Protein content of the mouse right atrium (rows 1–341 of 5462)

The whole free wall of the right atrium was dissected from mouse hearts, snap frozen, and extracted with a detergent buffer. Peptides were fractionated at high pH and measured by label-free mass spectrometry.

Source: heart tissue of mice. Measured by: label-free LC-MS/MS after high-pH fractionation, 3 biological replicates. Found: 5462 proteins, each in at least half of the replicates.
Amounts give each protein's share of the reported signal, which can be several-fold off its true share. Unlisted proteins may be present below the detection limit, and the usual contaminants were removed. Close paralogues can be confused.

gene,description,share (%)
Myh6,Myosin-6,6.2
Ttn,titin,2.4
Alb,Albumin,2.2
Atp2a2,Sarcoplasmic/endoplasmic reticulum calcium ATPase 2,1.5
Hbb-bt,"hemoglobin, beta adult t chain",1.4
Actc1,"Actin, alpha cardiac muscle 1",1.2
Hba-a1,"hemoglobin alpha, adult chain 1",1.1
Atp5f1b,"ATP synthase F(1) complex catalytic subunit beta, mitochondrial",0.97
Aco2,"Aconitate hydratase, mitochondrial",0.96
Mb,Myoglobin,0.86
Atp5f1a,"ATP synthase F(1) complex subunit alpha, mitochondrial",0.85
Myl4,"myosin, light polypeptide 4",0.83
Gapdh,glyceraldehyde-3-phosphate dehydrogenase,0.76
Aldoa,"aldolase A, fructose-bisphosphate",0.7
Tpm1,Tropomyosin alpha-1 chain,0.64
Mybpc3,"myosin binding protein C, cardiac",0.63
Slc25a4,ADP/ATP translocase 1,0.63
Myl7,"Myosin regulatory light chain 2, atrial isoform",0.62
Myom2,myomesin 2,0.59
Vim,Vimentin,0.57
Mdh2,"Malate dehydrogenase, mitochondrial",0.56
Actn2,Alpha-actinin-2,0.55
Pzp,pregnancy zone protein,0.49
Ogdh,2-oxoglutarate dehydrogenase complex component E1,0.47
Ckm,"creatine kinase, muscle",0.47
Got2,"Aspartate aminotransferase, mitochondrial",0.46
Pkm,Pyruvate kinase PKM,0.45
Apoa1,Apolipoprotein A-I,0.43
Pygm,"Glycogen phosphorylase, muscle form",0.42
Idh2,"Isocitrate dehydrogenase [NADP], mitochondrial",0.41
Hadha,"Trifunctional enzyme subunit alpha, mitochondrial",0.41
Serpina1d,Alpha-1-antitrypsin 1-4,0.41
Hspa8,Heat shock cognate 71 kDa protein,0.4
Acadl,"acyl-Coenzyme A dehydrogenase, long-chain",0.4
Acaa2,"3-ketoacyl-CoA thiolase, mitochondrial",0.4
Serpina3k,"serine (or cysteine) peptidase inhibitor, clade A, member 3K",0.4
Pgk1,Phosphoglycerate kinase 1,0.4
Myom1,Myomesin-1,0.39
Eno3,Beta-enolase,0.38
Uqcrc2,"Cytochrome b-c1 complex subunit 2, mitochondrial",0.37
Mdh1,"Malate dehydrogenase, cytoplasmic",0.36
Got1,"Aspartate aminotransferase, cytoplasmic",0.36
Hsp90ab1,Heat shock protein HSP 90-beta,0.36
Srl,Sarcalumenin,0.35
Hspd1,"60 kDa heat shock protein, mitochondrial",0.35
Tpi1,Triosephosphate isomerase,0.33
Ahnak,AHNAK nucleoprotein (desmoyokin),0.33
Fabp3,"Fatty acid-binding protein, heart",0.33
Ndufs1,"NADH-ubiquinone oxidoreductase 75 kDa subunit, mitochondrial",0.33
C3,Complement C3,0.33
Sptan1,"spectrin alpha, non-erythrocytic 1",0.33
Tln1,Talin-1,0.32
Gpi,Glucose-6-phosphate isomerase,0.32
Tnnt2,"Troponin T, cardiac muscle",0.31
Vcl,Vinculin,0.31
Tubb4b,Tubulin beta-4B chain,0.31
Sdha,"Succinate dehydrogenase [ubiquinone] flavoprotein subunit, mitochondrial",0.3
Mug1,Murinoglobulin-1,0.3
Des,Desmin,0.3
Fh,"Fumarate hydratase, mitochondrial",0.29
Immt,MICOS complex subunit Mic60,0.29
Atp1a1,Sodium/potassium-transporting ATPase subunit alpha-1,0.28
Acadvl,"Very long-chain specific acyl-CoA dehydrogenase, mitochondrial",0.28
Anxa6,Annexin A6,0.27
Pygb,"Glycogen phosphorylase, brain form",0.27
Etfa,"Electron transfer flavoprotein subunit alpha, mitochondrial",0.26
Uqcrc1,"Cytochrome b-c1 complex subunit 1, mitochondrial",0.26
Ldb3,LIM domain-binding protein 3,0.26
Ldhb,L-lactate dehydrogenase B chain,0.26
Atp5po,"ATP synthase peripheral stalk subunit OSCP, mitochondrial",0.26
Acat1,"Acetyl-CoA acetyltransferase, mitochondrial",0.26
Hspa9,"Stress-70 protein, mitochondrial",0.25
Ldha,L-lactate dehydrogenase A chain,0.25
Pfkm,"ATP-dependent 6-phosphofructokinase, muscle type",0.25
Idh3a,"Isocitrate dehydrogenase [NAD] subunit alpha, mitochondrial",0.25
Cryab,Alpha-crystallin B chain,0.24
Hadhb,"Trifunctional enzyme subunit beta, mitochondrial",0.24
Tuba4a,Tubulin alpha-4A chain,0.24
Etfb,Electron transfer flavoprotein subunit beta,0.23
Ckmt2,"Creatine kinase S-type, mitochondrial",0.23
Pdha1,"Pyruvate dehydrogenase E1 component subunit alpha, somatic form, mitochondrial",0.23
Vcp,Transitional endoplasmic reticulum ATPase,0.23
Ak1,Adenylate kinase isoenzyme 1,0.22
Pgam2,Phosphoglycerate mutase 2,0.22
Prdx2,Peroxiredoxin-2,0.22
Ca2,Carbonic anhydrase 2,0.22
Cs,"Citrate synthase, mitochondrial",0.21
Dld,"Dihydrolipoyl dehydrogenase, mitochondrial",0.21
Aldh2,"Aldehyde dehydrogenase, mitochondrial",0.21
Eef2,Elongation factor 2,0.21
Dlat,"Dihydrolipoyllysine-residue acetyltransferase component of pyruvate dehydrogenase complex, mitochondrial",0.21
Atp5f1c,"ATP synthase F(1) complex subunit gamma, mitochondrial",0.21
Tnni3,"Troponin I, cardiac muscle",0.21
Ryr2,Ryanodine receptor 2,0.21
Acadm,"Medium-chain specific acyl-CoA dehydrogenase, mitochondrial",0.2
Sptbn1,"Spectrin beta chain, non-erythrocytic 1",0.2
Hspa5,Endoplasmic reticulum chaperone BiP,0.2
Sucla2,"Succinate--CoA ligase [ADP-forming] subunit beta, mitochondrial",0.2
Vdac1,Non-selective voltage-gated ion channel VDAC1,0.2
Actg1,"Actin, cytoplasmic 2",0.19
Pdhb,"Pyruvate dehydrogenase E1 component subunit beta, mitochondrial",0.19
Eno1,Alpha-enolase,0.19
Ehd4,EH domain-containing protein 4,0.19
Mybphl,Myosin-binding protein H-like,0.18
Acsl1,Long-chain-fatty-acid--CoA ligase 1,0.18
Cox5a,"Cytochrome c oxidase subunit 5A, mitochondrial",0.18
Hk1,Hexokinase-1,0.18
Atp5pd,"ATP synthase peripheral stalk subunit d, mitochondrial",0.18
Cycs,"Cytochrome c, somatic",0.18
Flnc,Filamin-C,0.18
Nme2,Nucleoside diphosphate kinase B,0.17
Ywhae,14-3-3 protein epsilon,0.17
Eef1a2,Elongation factor 1-alpha 2,0.17
Dpysl2,Dihydropyrimidinase-related protein 2,0.17
Obscn,"obscurin, cytoskeletal calmodulin and titin-interacting RhoGEF",0.17
Nnt,nicotinamide nucleotide transhydrogenase,0.17
Anxa2,Annexin A2,0.16
Idh3b,isocitrate dehydrogenase 3 (NAD+) beta,0.16
Gc,Vitamin D-binding protein,0.16
Sdhb,"Succinate dehydrogenase [ubiquinone] iron-sulfur subunit, mitochondrial",0.16
Cpt1b,"Carnitine O-palmitoyltransferase 1, muscle isoform",0.16
Aldh1b1,"Aldehyde dehydrogenase X, mitochondrial",0.16
Ndufv1,"NADH dehydrogenase [ubiquinone] flavoprotein 1, mitochondrial",0.15
Tufm,"Elongation factor Tu, mitochondrial",0.15
Vdac2,Non-selective voltage-gated ion channel VDAC2,0.15
Flna,Filamin-A,0.15
Pdia3,Protein disulfide-isomerase A3,0.15
Cltc,Clathrin heavy chain 1,0.15
Fga,Fibrinogen alpha chain,0.15
Serpina1c,"serine (or cysteine) peptidase inhibitor, clade A, member 1C",0.15
Lmna,Prelamin-A/C,0.15
Selenbp1,Methanethiol oxidase,0.15
Cavin1,Caveolae-associated protein 1,0.15
Spta1,"Spectrin alpha chain, erythrocytic 1",0.15
Myh4,Myosin-4,0.15
Prdx1,Peroxiredoxin-1,0.14
Ivd,"Isovaleryl-CoA dehydrogenase, mitochondrial",0.14
Hadh,"Hydroxyacyl-coenzyme A dehydrogenase, mitochondrial",0.14
P4hb,Protein disulfide-isomerase,0.14
Atp5pb,"ATP synthase peripheral stalk subunit b, mitochondrial",0.14
Fgg,Fibrinogen gamma chain,0.14
Slc25a3,Solute carrier family 25 member 3,0.14
Gatd3,"Glutamine amidotransferase-like class 1 domain-containing protein 3, mitochondrial",0.14
Idh3g,"Isocitrate dehydrogenase [NAD] subunit gamma 1, mitochondrial",0.14
Ndufa9,"NADH dehydrogenase (ubiquinone) 1 alpha subcomplex, 9",0.14
Casq2,Calsequestrin-2,0.14
Uqcrfs1,"Cytochrome b-c1 complex subunit Rieske, mitochondrial",0.14
Col6a3,"collagen, type VI, alpha 3",0.14
Cox4i1,"Cytochrome c oxidase subunit 4 isoform 1, mitochondrial",0.14
Ppia,Peptidyl-prolyl cis-trans isomerase A,0.14
Sptb,"spectrin beta, erythrocytic",0.14
Etfdh,"Electron transfer flavoprotein-ubiquinone oxidoreductase, mitochondrial",0.14
Prdx5,"Peroxiredoxin-5, mitochondrial",0.13
Dync1h1,Cytoplasmic dynein 1 heavy chain 1,0.13
Dmd,Dystrophin,0.13
Hspb1,Heat shock protein beta-1,0.13
Akr1b1,Aldo-keto reductase family 1 member B1,0.13
Uba1,Ubiquitin-like modifier-activating enzyme 1,0.13
Cox6c,Cytochrome c oxidase subunit 6C,0.13
Hpx,Hemopexin,0.13
Gstm1,Glutathione S-transferase Mu 1,0.12
Naca,"Nascent polypeptide-associated complex subunit alpha, muscle-specific form",0.12
Tnnc1,"Troponin C, slow skeletal and cardiac muscles",0.12
Csrp3,Cysteine and glycine-rich protein 3,0.12
Ahsg,Alpha-2-HS-glycoprotein,0.12
Fabp4,"Fatty acid-binding protein, adipocyte",0.12
Cyc1,"Cytochrome c1, heme protein, mitochondrial",0.12
Hsp90b1,Endoplasmin,0.12
Hspg2,perlecan (heparan sulfate proteoglycan 2),0.12
Serpina1e,Alpha-1-antitrypsin 1-5,0.12
Ywhaz,14-3-3 protein zeta/delta,0.12
Decr1,"2,4-dienoyl-CoA reductase [(3E)-enoyl-CoA-producing], mitochondrial",0.12
Plec,Plectin,0.12
Ndufs3,"NADH dehydrogenase [ubiquinone] iron-sulfur protein 3, mitochondrial",0.12
Msn,Moesin,0.12
H4c1,Histone H4,0.11
Ndufs2,"NADH dehydrogenase [ubiquinone] iron-sulfur protein 2, mitochondrial",0.11
Gsn,Gelsolin,0.11
Dlst,"Dihydrolipoyllysine-residue succinyltransferase component of 2-oxoglutarate dehydrogenase complex, mitochondrial",0.11
Dsp,Desmoplakin,0.11
Nppa,Natriuretic peptides A,0.11
Slc25a12,"Electrogenic aspartate/glutamate antiporter SLC25A12, mitochondrial",0.11
H1-2,Histone H1.2,0.11
Gdi2,Rab GDP dissociation inhibitor beta,0.11
Acads,"Short-chain specific acyl-CoA dehydrogenase, mitochondrial",0.11
Pgm1,Phosphoglucomutase-1,0.11
Slc25a11,Mitochondrial 2-oxoglutarate/malate carrier protein,0.11
Anxa5,Annexin A5,0.11
Hint1,Adenosine 5'-monophosphoramidase HINT1,0.11
Fgb,Fibrinogen beta chain,0.1
H2bc7/H2bc4/H2bc18,Histone H2B type 1-F/J/L,0.1
Sod1,Superoxide dismutase [Cu-Zn],0.1
Hnrnpa2b1,Heterogeneous nuclear ribonucleoproteins A2/B1,0.1
Gstm2,Glutathione S-transferase Mu 2,0.1
Oxct1,"Succinyl-CoA:3-ketoacid coenzyme A transferase 1, mitochondrial",0.1
Lrpprc,"Leucine-rich PPR motif-containing protein, mitochondrial",0.1
Pam,Peptidyl-glycine alpha-amidating monooxygenase,0.1
Slc4a1,Band 3 anion transport protein,0.1
Prdx3,"Thioredoxin-dependent peroxide reductase, mitochondrial",0.1
Apoa4,Apolipoprotein A-IV,0.099
Plin4,Perilipin-4,0.099
Ndufa6,NADH dehydrogenase [ubiquinone] 1 alpha subcomplex subunit 6,0.099
Eef1a1,Elongation factor 1-alpha 1,0.099
Oat,"Ornithine aminotransferase, mitochondrial",0.099
Kng1,kininogen 1,0.098
Trim72,Tripartite motif-containing protein 72,0.097
Fhl2,Four and a half LIM domains protein 2,0.097
Aifm1,"Apoptosis-inducing factor 1, mitochondrial",0.096
Ank1,"ankyrin 1, erythroid",0.096
Ech1,"Delta(3,5)-Delta(2,4)-dienoyl-CoA isomerase, mitochondrial",0.095
Nipsnap2,glioblastoma amplified sequence,0.095
Aldh6a1,"Methylmalonate-semialdehyde/malonate-semialdehyde dehydrogenase [acylating], mitochondrial",0.095
Ppp2r1a,Serine/threonine-protein phosphatase 2A 65 kDa regulatory subunit A alpha isoform,0.093
Lama2,Laminin subunit alpha-2,0.092
Cox5b,cytochrome c oxidase subunit Vb,0.091
Uqcrb,ubiquinol-cytochrome c reductase binding protein,0.091
H2ac20/Hist2h2aa1,Histone H2A type 2-C,0.091
Atp5pf,"ATP synthase peripheral stalk subunit F6, mitochondrial",0.091
Apoe,Apolipoprotein E,0.09
Serpinc1,Antithrombin-III,0.09
Lgals1,Galectin-1,0.09
Tuba1b,Tubulin alpha-1B chain,0.089
Suclg1,"Succinate--CoA ligase [ADP/GDP-forming] subunit alpha, mitochondrial",0.089
Echs1,"Enoyl-CoA hydratase, mitochondrial",0.087
Cavin2,Caveolae-associated protein 2,0.087
Cox6b1,Cytochrome c oxidase subunit 6B1,0.086
Hspe1,"10 kDa heat shock protein, mitochondrial",0.085
Ndufa10,"NADH dehydrogenase [ubiquinone] 1 alpha subcomplex subunit 10, mitochondrial",0.085
Opa1,"Dynamin-like GTPase OPA1, mitochondrial",0.084
Crip2,Cysteine-rich protein 2,0.084
Cpt2,"Carnitine O-palmitoyltransferase 2, mitochondrial",0.084
Nebl,Nebulette,0.083
Vdac3-ps1,"voltage-dependent anion channel 3, pseudogene 1",0.083
Ces1d,Carboxylesterase 1D,0.082
Lamc1,"laminin, gamma 1",0.082
Blvrb,Flavin reductase (NADPH),0.079
Park7,Parkinson disease protein 7 homolog,0.079
Ehd2,EH domain-containing protein 2,0.078
Actn4,Alpha-actinin-4,0.078
Calm1,calmodulin 1,0.078
Ndufa4,"NADH dehydrogenase (ubiquinone) 1 alpha subcomplex, 4",0.077
Tgm2,Protein-glutamine gamma-glutamyltransferase 2,0.077
Eci1,enoyl-Coenzyme A delta isomerase 1,0.077
Hrc,histidine rich calcium binding protein,0.074
Cfh,complement component factor h,0.074
Hspa4,heat shock protein 4,0.074
Crat,Carnitine O-acetyltransferase,0.074
Prdx6,peroxiredoxin 6,0.074
Hsp90aa1,Heat shock protein HSP 90-alpha,0.073
Ndufv2,"NADH dehydrogenase [ubiquinone] flavoprotein 2, mitochondrial",0.073
Rps27a,Ubiquitin-ribosomal protein eS31 fusion protein,0.073
Stip1,Stress-induced-phosphoprotein 1,0.072
Acad12,"acyl-Coenzyme A dehydrogenase family, member 12",0.072
Ndufs6,"NADH dehydrogenase [ubiquinone] iron-sulfur protein 6, mitochondrial",0.072
Apoa2,Apolipoprotein A-II,0.071
Agl,"amylo-1,6-glucosidase, 4-alpha-glucanotransferase",0.071
Plg,Plasminogen,0.071
Clu,Clusterin,0.071
Ywhag,14-3-3 protein gamma,0.071
Pebp1,Phosphatidylethanolamine-binding protein 1,0.071
Cdh13,Cadherin-13,0.071
Cat,Catalase,0.07
Cd36,Platelet glycoprotein 4,0.07
Cp,Ceruloplasmin,0.069
Ndufa8,NADH dehydrogenase [ubiquinone] 1 alpha subcomplex subunit 8,0.069
Gstp1/Gstp2,Glutathione S-transferase P 1,0.068
Fasn,Fatty acid synthase,0.068
Bmp10,Bone morphogenetic protein 10,0.068
Cisd1,CDGSH iron-sulfur domain-containing protein 1,0.068
Mtco2,Cytochrome c oxidase subunit 2,0.067
Tppp3,Tubulin polymerization-promoting protein family member 3,0.067
Ndufa13,NADH dehydrogenase [ubiquinone] 1 alpha subcomplex subunit 13,0.067
Chchd3,MICOS complex subunit Mic19,0.067
Ca1,Carbonic anhydrase 1,0.067
Phb2,Prohibitin-2,0.066
Cct4,T-complex protein 1 subunit delta,0.066
Slc25a5,ADP/ATP translocase 2,0.066
Mylk3,Myosin light chain kinase 3,0.066
Smyd1,Histone-lysine N-methyltransferase Smyd1,0.066
Cfl1,"cofilin 1, non-muscle",0.065
Pdlim5,PDZ and LIM domain protein 5,0.064
Ces1c,Carboxylesterase 1C,0.064
Acss1,"Acetyl-coenzyme A synthetase 2-like, mitochondrial",0.064
Arhgdia,Rho GDP-dissociation inhibitor 1,0.063
Tagln2,Transgelin-2,0.063
Col6a1,Collagen alpha-1(VI) chain,0.063
Rps9,Small ribosomal subunit protein uS4,0.063
Ckb,Creatine kinase B-type,0.062
Eef1g,Elongation factor 1-gamma,0.062
Ndufb10,NADH dehydrogenase [ubiquinone] 1 beta subcomplex subunit 10,0.061
Ndufc2,NADH dehydrogenase [ubiquinone] 1 subunit C2,0.061
Calr,Calreticulin,0.061
Rps3,Small ribosomal subunit protein uS3,0.061
Hnrnpk,Heterogeneous nuclear ribonucleoprotein K,0.06
Wdr1,WD repeat-containing protein 1,0.06
Pcca,"Propionyl-CoA carboxylase alpha chain, mitochondrial",0.06
Maob,Amine oxidase [flavin-containing] B,0.06
Fabp5,Fatty acid-binding protein 5,0.059
Myh9,Myosin-9,0.059
Ndufa2,NADH dehydrogenase [ubiquinone] 1 alpha subcomplex subunit 2,0.059
Fbn1,Fibrillin-1,0.059
Atp5me,"ATP synthase F(0) complex subunit e, mitochondrial",0.059
Myl3,Myosin light chain 3,0.058
Akr1b10,"aldo-keto reductase family 1, member B10 (aldose reductase)",0.058
Cct8,T-complex protein 1 subunit theta,0.058
Tpm4,Tropomyosin alpha-4 chain,0.058
Dstn,Destrin,0.057
Atp5mg,"ATP synthase F(0) complex subunit g, mitochondrial",0.057
Pdgfrb,Platelet-derived growth factor receptor beta,0.057
Mccc1,"Methylcrotonoyl-CoA carboxylase subunit alpha, mitochondrial",0.057
Uqcrq,Cytochrome b-c1 complex subunit 8,0.056
Tkt,Transketolase,0.056
Spr,sepiapterin reductase,0.056
Tcp1,T-complex protein 1 subunit alpha,0.056
H3c1,Histone H3.1,0.055
Lonp1,"Lon protease homolog, mitochondrial",0.055
Sod2,"Superoxide dismutase [Mn], mitochondrial",0.054
Phb1,Prohibitin 1,0.054
Atp5f1e,"ATP synthase F(1) complex subunit epsilon, mitochondrial",0.054
Vwa8,von Willebrand factor A domain-containing protein 8,0.053
Ndufb4,NADH dehydrogenase [ubiquinone] 1 beta subcomplex subunit 4,0.053
Tmsb4x,Thymosin beta-4,0.053
Unc45b,Protein unc-45 homolog B,0.053
Gm5641,predicted gene 5641,0.053
Dnm1l,dynamin 1-like,0.052
Ndufa5,NADH dehydrogenase [ubiquinone] 1 alpha subcomplex subunit 5,0.052
Aldh4a1,"Delta-1-pyrroline-5-carboxylate dehydrogenase, mitochondrial",0.052
Cct2,T-complex protein 1 subunit beta,0.052
Tln2,talin 2,0.052
Thbs1,thrombospondin 1,0.052
Cct3,T-complex protein 1 subunit gamma,0.052
Acot2,"Acyl-coenzyme A thioesterase 2, mitochondrial",0.051
Lamb1,Laminin subunit beta-1,0.051
Txn,Thioredoxin,0.051
Rplp2,Large ribosomal subunit protein P2,0.051
Suclg2,"Succinate--CoA ligase [GDP-forming] subunit beta, mitochondrial",0.051
Rpl7,Large ribosomal subunit protein uL30,0.051
H1-0,Histone H1.0,0.051
Pccb,"Propionyl-CoA carboxylase beta chain, mitochondrial",0.05
Atp5mf,"ATP synthase F(0) complex subunit f, mitochondrial",0.05
Lamb2,Laminin subunit beta-2,0.05

Atrial light chains Myl4 and Myl7 rank near myosin-6 and titin. Plasma proteins such as albumin, hemoglobins, pregnancy zone protein, alpha-1-antitrypsin and complement C3 are prominent, reflecting blood in this thin-walled chamber.